## Polar metabolites in cerebrospinal fluid of untreated CD-1 mice

Cerebrospinal fluid was drawn from the cisterna magna of untreated adult CD-1 mice of both sexes, cleared of debris by centrifugation and analysed by targeted hydrophilic-interaction LC-MS against a library of chemical standards. Ellman's reagent was added during extraction to trap free thiols such as glutathione before they can oxidize. These animals are the untreated reference for a methotrexate time course.

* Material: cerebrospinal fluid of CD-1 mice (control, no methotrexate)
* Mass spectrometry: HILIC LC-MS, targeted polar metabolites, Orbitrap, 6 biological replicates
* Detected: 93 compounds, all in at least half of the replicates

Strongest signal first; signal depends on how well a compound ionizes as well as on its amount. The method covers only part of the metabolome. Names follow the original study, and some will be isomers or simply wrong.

Ascorbic acid; Glutamine; Lactic acid; Creatine; 2-Hydroxyglutaric acid; Hypoxanthine; Adenosine; Arginine; Histidine; Lysine; Phenylalanine; Nicotinamide; Citric acid; 2-Oxoglutaric acid; Methionine; Inosine; Carnitine; Threonine; Betaine; Pantothenic acid; Glycerophosphocholine; Alanine; Leucine; cis-Aconitic acid; Taurine; CAR 2:0; Tyrosine; myo-Inositol; Citrulline.
Carnosine; Glyceric acid; Creatinine; Tryptophan; Guanine; Adenine; Succinic acid; Valine; Isoleucine; 3-Hydroxybutyric acid; Proline; Serine; Saccharopine; Guanosine; Glucose; N-Acetylglutamine; Phosphocholine; Uric acid; Asparagine; Uridine; 2-Aminoadipic acid; Hydroxyproline or 5-Aminolevulinic acid; Malic acid; Phosphocreatine; Argininosuccinic acid; S-Adenosylmethionine; Urocanic acid; Ornithine; Methionine sulfoxide.
N2-Acetyllysine; N-Acetylserine; Anserine; Cytidine; Butyrylcarnitine; CAR 3:0; Phosphoethanolamine; 3-Phosphoglyceric acid; Pseudouridine; cAMP; Glucose 6-phosphate; Glycerol 3-phosphate; Guanidoacetic acid; Xanthine; Glutathione; Pyridoxal; Aspartic acid; Orotic acid; Phosphoenolpyruvic acid; Hexose phosphate; DHAP; IMP; Allantoin; Hypotaurine; Glutathione disulfide; Ribose 1-phosphate; N6,N6,N6-Trimethyllysine; Homocitrulline; ADP.
Cystine; Glycine; UDP; Thiamine; ADP-ribose; Pentose phosphate.

Ascorbic acid gives by far the strongest signal, in line with the choroid plexus actively concentrating vitamin C into cerebrospinal fluid. Glutamine, lactic acid and creatine follow, all typical solutes of brain extracellular fluid.